## Protein abundance in whole human telencephalic brain organoids at day 40 (rows 1–327 of 5898)

Human H9 embryonic stem cells were grown into brain organoids enriched for dorsal forebrain (telencephalon), a 3D culture that mimics early development of the cerebral cortex. Intact organoids were collected at day 40, when the tissue holds mostly neural progenitors and early-born neurons, and profiled by multiplexed tandem-mass-tag proteomics. Intensities were divided by the number of observable tryptic peptides per protein so that values approximate relative molar amounts.

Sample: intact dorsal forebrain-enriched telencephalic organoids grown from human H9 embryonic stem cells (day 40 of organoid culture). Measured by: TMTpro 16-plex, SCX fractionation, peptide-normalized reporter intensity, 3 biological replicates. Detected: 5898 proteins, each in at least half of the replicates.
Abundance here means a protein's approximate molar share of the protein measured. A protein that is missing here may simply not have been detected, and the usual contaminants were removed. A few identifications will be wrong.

| gene | protein | abundance (%) |
| --- | --- | --- |
| PTMA | Prothymosin alpha | 0.96 |
| H1-5 | Histone H1.5 | 0.61 |
| PPIA | Peptidyl-prolyl cis-trans isomerase A | 0.6 |
| TMSB4X | Thymosin beta-4 | 0.57 |
| GAPDH | Glyceraldehyde-3-phosphate dehydrogenase | 0.47 |
| MARCKS | Myristoylated alanine-rich C-kinase substrate | 0.42 |
| CFL1 | Cofilin-1 | 0.41 |
| HNRNPA2B1 | Heterogeneous nuclear ribonucleoproteins A2/B1 | 0.4 |
| HMGB1 | High mobility group protein B1 | 0.37 |
| BASP1 | Brain acid soluble protein 1 | 0.34 |
| HMGA2 | High mobility group protein HMGI-C | 0.32 |
| GSTP1 | Glutathione S-transferase P | 0.31 |
| EEF1A1 | Elongation factor 1-alpha 1 | 0.3 |
| STMN1 | Stathmin | 0.3 |
| PTMS | Parathymosin | 0.29 |
| PRDX2 | Peroxiredoxin-2 | 0.29 |
| TMSB10 | Thymosin beta-10 | 0.28 |
| PEBP1 | Phosphatidylethanolamine-binding protein 1 | 0.26 |
| RPLP2 | Large ribosomal subunit protein P2 | 0.22 |
| YWHAZ | 14-3-3 protein zeta/delta | 0.22 |
| MAPK1IP1L | MAPK-interacting and spindle-stabilizing protein-like | 0.21 |
| NPM1 | Nucleophosmin | 0.21 |
| RPL36 | Large ribosomal subunit protein eL36 | 0.2 |
| HMGN1 | Non-histone chromosomal protein HMG-14 | 0.2 |
| LDHB | L-lactate dehydrogenase B chain | 0.2 |
| RANBP1 | Ran-specific GTPase-activating protein | 0.2 |
| MARCKSL1 | MARCKS-related protein | 0.18 |
| RPS14 | Small ribosomal subunit protein uS11 | 0.18 |
| HSP90AA1 | Heat shock protein HSP 90-alpha | 0.18 |
| SOD1 | Superoxide dismutase [Cu-Zn] | 0.18 |
| MIF | Macrophage migration inhibitory factor | 0.18 |
| H1-10 | Histone H1.10 | 0.18 |
| CANX | Calnexin | 0.18 |
| RPL4 | Large ribosomal subunit protein uL4 | 0.18 |
| HSPA8 | Heat shock cognate 71 kDa protein | 0.17 |
| SRSF3 | Serine/arginine-rich splicing factor 3 | 0.17 |
| H1-2 | Histone H1.2 | 0.17 |
| NONO | Non-POU domain-containing octamer-binding protein | 0.17 |
| PFN1 | Profilin-1 | 0.17 |
| PFN2 | Profilin-2 | 0.17 |
| MTPN | Myotrophin | 0.16 |
| HNRNPL | Heterogeneous nuclear ribonucleoprotein L | 0.16 |
| PGRMC1 | Membrane-associated progesterone receptor component 1 | 0.16 |
| HNRNPA3 | Heterogeneous nuclear ribonucleoprotein A3 | 0.15 |
| ERH | Enhancer of rudimentary homolog | 0.15 |
| RPL34 | Large ribosomal subunit protein eL34 | 0.15 |
| TBCA | Tubulin-specific chaperone A | 0.15 |
| CRABP1 | Cellular retinoic acid-binding protein 1 | 0.15 |
| BANF1 | Barrier-to-autointegration factor | 0.15 |
| ADH5 | Alcohol dehydrogenase class-3 | 0.15 |
| RPL23A | Large ribosomal subunit protein uL23 | 0.15 |
| SRP14 | Signal recognition particle 14 kDa protein | 0.15 |
| HSP90AB1 | Heat shock protein HSP 90-beta | 0.15 |
| JPT1 | Jupiter microtubule associated homolog 1 | 0.14 |
| TRIM28 | Transcription intermediary factor 1-beta | 0.14 |
| DBI | Acyl-CoA-binding protein | 0.14 |
| DPYSL2 | Dihydropyrimidinase-related protein 2 | 0.14 |
| SRP9 | Signal recognition particle 9 kDa protein | 0.14 |
| RPL17 | Large ribosomal subunit protein uL22 | 0.14 |
| RPS19 | Small ribosomal subunit protein eS19 | 0.14 |
| YWHAQ | 14-3-3 protein theta | 0.14 |
| RPL10A | Large ribosomal subunit protein uL1 | 0.14 |
| RPL7 | Large ribosomal subunit protein uL30 | 0.14 |
| XRCC6 | X-ray repair cross-complementing protein 6 | 0.13 |
| PCNA | Proliferating cell nuclear antigen | 0.13 |
| SFPQ | Splicing factor, proline- and glutamine-rich | 0.13 |
| GAP43 | Neuromodulin | 0.13 |
| H1-0 | Histone H1.0 | 0.13 |
| FABP7 | Fatty acid-binding protein, brain | 0.13 |
| UBA1 | Ubiquitin-like modifier-activating enzyme 1 | 0.13 |
| PGAM1 | Phosphoglycerate mutase 1 | 0.13 |
| PTGES3 | Prostaglandin E synthase 3 | 0.13 |
| FUS | RNA-binding protein FUS | 0.13 |
| CBX5 | Chromobox protein homolog 5 | 0.13 |
| TPT1 | Translationally-controlled tumor protein | 0.13 |
| VDAC1 | Non-selective voltage-gated ion channel VDAC1 | 0.13 |
| HDGF | Hepatoma-derived growth factor | 0.13 |
| RPL38 | Large ribosomal subunit protein eL38 | 0.13 |
| CSTB | Cystatin-B | 0.13 |
| TXN | Thioredoxin | 0.13 |
| HNRNPA0 | Heterogeneous nuclear ribonucleoprotein A0 | 0.13 |
| RPS9 | Small ribosomal subunit protein uS4 | 0.13 |
| ALDOA | Fructose-bisphosphate aldolase A | 0.13 |
| NCL | Nucleolin | 0.13 |
| GNG2 | Guanine nucleotide-binding protein G(I)/G(S)/G(O) subunit gamma-2 | 0.13 |
| HNRNPM | Heterogeneous nuclear ribonucleoprotein M | 0.13 |
| RPS8 | Small ribosomal subunit protein eS8 | 0.13 |
| RPL10 | Large ribosomal subunit protein uL16 | 0.12 |
| RPS17 | Small ribosomal subunit protein eS17 | 0.12 |
| HSPE1 | 10 kDa heat shock protein, mitochondrial | 0.12 |
| UCHL1 | Ubiquitin carboxyl-terminal hydrolase isozyme L1 | 0.12 |
| PRDX6 | Peroxiredoxin-6 | 0.12 |
| PARK7 | Parkinson disease protein 7 | 0.12 |
| NUCKS1 | Nuclear ubiquitous casein and cyclin-dependent kinase substrate 1 | 0.12 |
| PHGDH | D-3-phosphoglycerate dehydrogenase | 0.12 |
| RPS3 | Small ribosomal subunit protein uS3 | 0.12 |
| FSCN1 | Fascin | 0.12 |
| HSPA5 | Endoplasmic reticulum chaperone BiP | 0.12 |
| RPL27A | Large ribosomal subunit protein uL15 | 0.11 |
| ST13 | Hsc70-interacting protein | 0.11 |
| XRCC5 | X-ray repair cross-complementing protein 5 | 0.11 |
| ENO1 | Alpha-enolase | 0.11 |
| IGF2BP1 | Insulin-like growth factor 2 mRNA-binding protein 1 | 0.11 |
| FABP5 | Fatty acid-binding protein 5 | 0.11 |
| SUB1 | Activated RNA polymerase II transcriptional coactivator p15 | 0.11 |
| RPL5 | Large ribosomal subunit protein uL18 | 0.11 |
| RPL35A | Large ribosomal subunit protein eL33 | 0.11 |
| RPL30 | Large ribosomal subunit protein eL30 | 0.11 |
| CRABP2 | Cellular retinoic acid-binding protein 2 | 0.11 |
| HMGB3 | High mobility group protein B3 | 0.11 |
| GLO1 | Lactoylglutathione lyase | 0.11 |
| ATP5F1A | ATP synthase F(1) complex subunit alpha, mitochondrial | 0.11 |
| HMGB2 | High mobility group protein B2 | 0.11 |
| MATR3 | Matrin-3 | 0.11 |
| SET | Protein SET | 0.11 |
| RCN1 | Reticulocalbin-1 | 0.1 |
| HSP90B1 | Endoplasmin | 0.1 |
| CKB | Creatine kinase B-type | 0.1 |
| PGD | 6-phosphogluconate dehydrogenase, decarboxylating | 0.1 |
| RPS3A | Small ribosomal subunit protein eS1 | 0.1 |
| RPL31 | Large ribosomal subunit protein eL31 | 0.1 |
| HSPD1 | 60 kDa heat shock protein, mitochondrial | 0.1 |
| TMA7 | Translation machinery-associated protein 7 | 0.1 |
| CRIP2 | Cysteine-rich protein 2 | 0.1 |
| RPS12 | Small ribosomal subunit protein eS12 | 0.1 |
| HMGA1 | High mobility group protein HMG-I/HMG-Y | 0.1 |
| GPI | Glucose-6-phosphate isomerase | 0.1 |
| MACROH2A1 | Core histone macro-H2A.1 | 0.1 |
| VDAC2 | Non-selective voltage-gated ion channel VDAC2 | 0.1 |
| CCT8 | T-complex protein 1 subunit theta | 0.1 |
| NASP | Nuclear autoantigenic sperm protein | 0.099 |
| RPL29 | Large ribosomal subunit protein eL29 | 0.099 |
| CCT3 | T-complex protein 1 subunit gamma | 0.099 |
| PARP1 | Poly [ADP-ribose] polymerase 1 | 0.096 |
| ILF3 | Interleukin enhancer-binding factor 3 | 0.096 |
| RPL13 | Large ribosomal subunit protein eL13 | 0.096 |
| SERBP1 | SERPINE1 mRNA-binding protein 1 | 0.095 |
| STIP1 | Stress-induced-phosphoprotein 1 | 0.095 |
| SNRNP70 | U1 small nuclear ribonucleoprotein 70 kDa | 0.094 |
| RPL9 | Large ribosomal subunit protein uL6 | 0.094 |
| CLTA | Clathrin light chain A | 0.093 |
| MDH1 | Malate dehydrogenase, cytoplasmic | 0.093 |
| RPS18 | Small ribosomal subunit protein uS13 | 0.093 |
| ZNF207 | BUB3-interacting and GLEBS motif-containing protein ZNF207 | 0.092 |
| SMAP | Small acidic protein | 0.091 |
| RPS10 | Small ribosomal subunit protein eS10 | 0.091 |
| RPL35 | Large ribosomal subunit protein uL29 | 0.09 |
| PRDX5 | Peroxiredoxin-5, mitochondrial | 0.09 |
| SH3BGRL3 | SH3 domain-binding glutamic acid-rich-like protein 3 | 0.09 |
| RPL14 | Large ribosomal subunit protein eL14 | 0.09 |
| RPL28 | Large ribosomal subunit protein eL28 | 0.09 |
| PAICS | Bifunctional phosphoribosylaminoimidazole carboxylase/phosphoribosylaminoimidazole succinocarboxamide synthetase | 0.089 |
| PAFAH1B3 | Platelet-activating factor acetylhydrolase IB subunit alpha1 | 0.089 |
| RACK1 | Small ribosomal subunit protein RACK1 | 0.088 |
| RPL21 | Large ribosomal subunit protein eL21 | 0.088 |
| RPS21 | Small ribosomal subunit protein eS21 | 0.088 |
| CBX3 | Chromobox protein homolog 3 | 0.088 |
| FUBP1 | Far upstream element-binding protein 1 | 0.088 |
| RPLP0 | Large ribosomal subunit protein uL10 | 0.087 |
| DPYSL3 | Dihydropyrimidinase-related protein 3 | 0.087 |
| HNRNPC | Heterogeneous nuclear ribonucleoproteins C1/C2 | 0.086 |
| PRKCSH | Glucosidase 2 subunit beta | 0.086 |
| PSIP1 | PC4 and SFRS1-interacting protein | 0.085 |
| RPS13 | Small ribosomal subunit protein uS15 | 0.085 |
| SF3B5 | Splicing factor 3B subunit 5 | 0.085 |
| KHDRBS1 | KH domain-containing, RNA-binding, signal transduction-associated protein 1 | 0.085 |
| PSMA1 | Proteasome subunit alpha type-1 | 0.084 |
| PA2G4 | Proliferation-associated protein 2G4 | 0.083 |
| RPL22 | Large ribosomal subunit protein eL22 | 0.083 |
| ZNF428 | Zinc finger protein 428 | 0.083 |
| ATP5F1D | ATP synthase F(1) complex subunit delta, mitochondrial | 0.083 |
| VIM | Vimentin | 0.082 |
| UBE2I | SUMO-conjugating enzyme UBC9 | 0.082 |
| MAP1B | Microtubule-associated protein 1B | 0.082 |
| ELOB | Elongin-B | 0.082 |
| HMGCS1 | Hydroxymethylglutaryl-CoA synthase, cytoplasmic | 0.082 |
| DDX17 | Probable ATP-dependent RNA helicase DDX17 | 0.082 |
| RBP1 | Retinol-binding protein 1 | 0.081 |
| SGTA | Small glutamine-rich tetratricopeptide repeat-containing protein alpha | 0.08 |
| PSAT1 | Phosphoserine aminotransferase | 0.08 |
| VDAC3 | Non-selective voltage-gated ion channel VDAC3 | 0.08 |
| SSB | Lupus La protein | 0.08 |
| RAB7A | Ras-related protein Rab-7a | 0.079 |
| PSMA3 | Proteasome subunit alpha type-3 | 0.079 |
| PDIA6 | Protein disulfide-isomerase A6 | 0.079 |
| DPYSL5 | Dihydropyrimidinase-related protein 5 | 0.079 |
| RPL23 | Large ribosomal subunit protein uL14 | 0.079 |
| TKT | Transketolase | 0.079 |
| HSPA9 | Stress-70 protein, mitochondrial | 0.078 |
| LDHA | L-lactate dehydrogenase A chain | 0.078 |
| TMSB15A | Thymosin beta-15A | 0.078 |
| RPL12 | Large ribosomal subunit protein uL11 | 0.077 |
| DEK | Protein DEK | 0.077 |
| NUDC | Nuclear migration protein nudC | 0.077 |
| PIN4 | Peptidyl-prolyl cis-trans isomerase NIMA-interacting 4 | 0.077 |
| RPL11 | Large ribosomal subunit protein uL5 | 0.076 |
| KPNB1 | Importin subunit beta-1 | 0.076 |
| SNRPD3 | Small nuclear ribonucleoprotein Sm D3 | 0.076 |
| IDH2 | Isocitrate dehydrogenase [NADP], mitochondrial | 0.076 |
| DDAH2 | Putative hydrolase DDAH2 | 0.076 |
| FKBP1A | Peptidyl-prolyl cis-trans isomerase FKBP1A | 0.076 |
| AHCY | Adenosylhomocysteinase | 0.075 |
| UQCRB | Cytochrome b-c1 complex subunit 7 | 0.075 |
| RPS20 | Small ribosomal subunit protein uS10 | 0.075 |
| TRIR | Telomerase RNA component interacting RNase | 0.075 |
| IDH1 | Isocitrate dehydrogenase [NADP] cytoplasmic | 0.075 |
| GPC4 | Glypican-4 | 0.075 |
| ANP32A | Acidic leucine-rich nuclear phosphoprotein 32 family member A | 0.073 |
| DSTN | Destrin | 0.073 |
| RPS15A | Small ribosomal subunit protein uS8 | 0.073 |
| PSMB7 | Proteasome subunit beta type-7 | 0.073 |
| SH3BGRL | Adapter SH3BGRL | 0.072 |
| PDAP1 | 28 kDa heat- and acid-stable phosphoprotein | 0.072 |
| GDI1 | Rab GDP dissociation inhibitor alpha | 0.072 |
| RPS2 | Small ribosomal subunit protein uS5 | 0.072 |
| SNRPA1 | U2 small nuclear ribonucleoprotein A' | 0.071 |
| KHSRP | Far upstream element-binding protein 2 | 0.071 |
| RPL37A | Large ribosomal subunit protein eL43 | 0.071 |
| SRSF7 | Serine/arginine-rich splicing factor 7 | 0.071 |
| GDI2 | Rab GDP dissociation inhibitor beta | 0.071 |
| CISD1 | CDGSH iron-sulfur domain-containing protein 1 | 0.07 |
| RPL18 | Large ribosomal subunit protein eL18 | 0.07 |
| H1-3 | Histone H1.3 | 0.07 |
| OTUB1 | Ubiquitin thioesterase OTUB1 | 0.07 |
| SNRPE | Small nuclear ribonucleoprotein E | 0.07 |
| MYH10 | Myosin-10 | 0.07 |
| CRMP1 | Dihydropyrimidinase-related protein 1 | 0.069 |
| CLU | Clusterin | 0.069 |
| ATP5F1E | ATP synthase F(1) complex subunit epsilon, mitochondrial | 0.069 |
| SLC25A3 | Solute carrier family 25 member 3 | 0.069 |
| CCT2 | T-complex protein 1 subunit beta | 0.067 |
| RTRAF | RNA transcription, translation and transport factor protein | 0.067 |
| PGK1 | Phosphoglycerate kinase 1 | 0.067 |
| RPSA | Small ribosomal subunit protein uS2 | 0.067 |
| ARPC2 | Actin-related protein 2/3 complex subunit 2 | 0.067 |
| MANF | Mesencephalic astrocyte-derived neurotrophic factor | 0.067 |
| SRSF9 | Serine/arginine-rich splicing factor 9 | 0.067 |
| HNRNPR | Heterogeneous nuclear ribonucleoprotein R | 0.066 |
| UFM1 | Ubiquitin-fold modifier 1 | 0.066 |
| PRDX1 | Peroxiredoxin-1 | 0.066 |
| CACYBP | Calcyclin-binding protein | 0.066 |
| SCRN1 | Secernin-1 | 0.066 |
| VAPA | Vesicle-associated membrane protein-associated protein A | 0.066 |
| RAD23B | UV excision repair protein RAD23 homolog B | 0.066 |
| SRI | Sorcin | 0.066 |
| PKM | Pyruvate kinase PKM | 0.066 |
| TMED2 | Transmembrane emp24 domain-containing protein 2 | 0.066 |
| BUB3 | Mitotic checkpoint protein BUB3 | 0.065 |
| CAPZB | F-actin-capping protein subunit beta | 0.065 |
| CCT5 | T-complex protein 1 subunit epsilon | 0.065 |
| FKBP4 | Peptidyl-prolyl cis-trans isomerase FKBP4 | 0.065 |
| GPX4 | Phospholipid hydroperoxide glutathione peroxidase GPX4 | 0.064 |
| TBCB | Tubulin-folding cofactor B | 0.064 |
| MYL6 | Myosin light polypeptide 6 | 0.064 |
| HNRNPH3 | Heterogeneous nuclear ribonucleoprotein H3 | 0.064 |
| PRDX3 | Thioredoxin-dependent peroxide reductase, mitochondrial | 0.064 |
| PSMA5 | Proteasome subunit alpha type-5 | 0.063 |
| PSMB2 | Proteasome subunit beta type-2 | 0.063 |
| NAP1L1 | Nucleosome assembly protein 1-like 1 | 0.063 |
| EEF1D | Elongation factor 1-delta | 0.063 |
| TPI1 | Triosephosphate isomerase | 0.063 |
| HSPA4 | Heat shock 70 kDa protein 4 | 0.063 |
| PPA1 | Inorganic pyrophosphatase | 0.063 |
| AKR1B1 | Aldo-keto reductase family 1 member B1 | 0.062 |
| MAP1LC3B | Microtubule-associated protein 1 light chain 3 beta | 0.062 |
| PEA15 | Astrocytic phosphoprotein PEA-15 | 0.062 |
| SNRPA | U1 small nuclear ribonucleoprotein A | 0.062 |
| ATP1B3 | Sodium/potassium-transporting ATPase subunit beta-3 | 0.062 |
| SEPTIN7 | Septin-7 | 0.062 |
| SEPTIN2 | Septin-2 | 0.062 |
| RPL18A | Large ribosomal subunit protein eL20 | 0.062 |
| RBM14 | RNA-binding protein 14 | 0.062 |
| SKP1 | S-phase kinase-associated protein 1 | 0.062 |
| CALU | Calumenin | 0.061 |
| GOT2 | Aspartate aminotransferase, mitochondrial | 0.061 |
| TXNL1 | Thioredoxin-like protein 1 | 0.061 |
| CMBL | Carboxymethylenebutenolidase homolog | 0.061 |
| HMGN3 | High mobility group nucleosome-binding domain-containing protein 3 | 0.061 |
| COX4I1 | Cytochrome c oxidase subunit 4 isoform 1, mitochondrial | 0.061 |
| GGH | Gamma-glutamyl hydrolase | 0.061 |
| RPS5 | Small ribosomal subunit protein uS7 | 0.061 |
| U2AF1 | Splicing factor U2AF 35 kDa subunit | 0.06 |
| CYCS | Cytochrome c | 0.06 |
| MDK | Midkine | 0.06 |
| NUDT5 | ADP-sugar pyrophosphatase | 0.06 |
| U2AF2 | Splicing factor U2AF 65 kDa subunit | 0.059 |
| PCNP | PEST proteolytic signal-containing nuclear protein | 0.059 |
| TCP1 | T-complex protein 1 subunit alpha | 0.059 |
| RPL32 | Large ribosomal subunit protein eL32 | 0.059 |
| CLIC4 | Chloride intracellular channel protein 4 | 0.059 |
| RCN2 | Reticulocalbin-2 | 0.059 |
| MACROH2A2 | Core histone macro-H2A.2 | 0.059 |
| MAPRE1 | Microtubule-associated protein RP/EB family member 1 | 0.059 |
| RALY | RNA-binding protein Raly | 0.059 |
| ATOX1 | Copper transport protein ATOX1 | 0.058 |
| PPIL1 | Peptidyl-prolyl cis-trans isomerase-like 1 | 0.058 |
| PSMA7 | Proteasome subunit alpha type-7 | 0.058 |
| ELAVL1 | ELAV-like protein 1 | 0.058 |
| TUFM | Elongation factor Tu, mitochondrial | 0.058 |
| TSN | Translin | 0.058 |
| GANAB | Neutral alpha-glucosidase AB | 0.057 |
| PSMC2 | 26S proteasome regulatory subunit 7 | 0.057 |
| ENO2 | Gamma-enolase | 0.057 |
| JPT2 | Jupiter microtubule associated homolog 2 | 0.057 |
| TIMM13 | Mitochondrial import inner membrane translocase subunit Tim13 | 0.057 |
| EDF1 | Endothelial differentiation-related factor 1 | 0.057 |
| FKBP3 | Peptidyl-prolyl cis-trans isomerase FKBP3 | 0.057 |
| PGLS | 6-phosphogluconolactonase | 0.057 |
| SRSF5 | Serine/arginine-rich splicing factor 5 | 0.057 |
| CYB5R3 | NADH-cytochrome b5 reductase 3 | 0.057 |
| HMGN5 | High mobility group nucleosome-binding domain-containing protein 5 | 0.056 |
| EIF1AX | Eukaryotic translation initiation factor 1A, X-chromosomal | 0.056 |
| SRSF4 | Serine/arginine-rich splicing factor 4 | 0.056 |
| G3BP1 | Ras GTPase-activating protein-binding protein 1 | 0.056 |
| DDX6 | Probable ATP-dependent RNA helicase DDX6 | 0.056 |
| CAND1 | Cullin-associated NEDD8-dissociated protein 1 | 0.055 |
| CLIC1 | Chloride intracellular channel protein 1 | 0.055 |
| PSMD10 | 26S proteasome non-ATPase regulatory subunit 10 | 0.055 |
| SEPTIN3 | Neuronal-specific septin-3 | 0.055 |
| RPA1 | Replication protein A 70 kDa DNA-binding subunit | 0.055 |
| MYDGF | Myeloid-derived growth factor | 0.055 |
| IMPDH2 | Inosine-5'-monophosphate dehydrogenase 2 | 0.055 |
| SAE1 | SUMO-activating enzyme subunit 1 | 0.055 |
| ACTR3 | Actin-related protein 3 | 0.055 |
| OLA1 | Obg-like ATPase 1 | 0.055 |
| DNAJC8 | DnaJ homolog subfamily C member 8 | 0.055 |
| CCT7 | T-complex protein 1 subunit eta | 0.055 |

Small, abundant cytosolic and chromatin proteins lead the list, including prothymosin alpha, linker histones, HMGB1 and the embryonic chromatin protein HMGA2. Growth-cone and developing-neuron proteins such as MARCKS, BASP1 and stathmin also rank high. Whole organoids contain several cell types along with embedded Matrigel, so the list reflects a mixed tissue.